== PPIC Peptidyl-prolyl cis-trans isomerase in Chlorocebus sabaeus [A0A0D9RQ45] ==

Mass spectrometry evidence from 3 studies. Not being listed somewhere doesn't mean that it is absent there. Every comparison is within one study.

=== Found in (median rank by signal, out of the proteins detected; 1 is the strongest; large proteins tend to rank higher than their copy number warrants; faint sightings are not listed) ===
* COS-7 cells: rank 1800 of 7900 (1 study)
* Vero E6 cells (Chlorocebus sabaeus with Severe acute respiratory syndrome coronavirus 2): rank 2600 of 5300 (2 studies, 2300 to 3000)
* Vero E6 cells: rank 3200 of 6100 (1 study)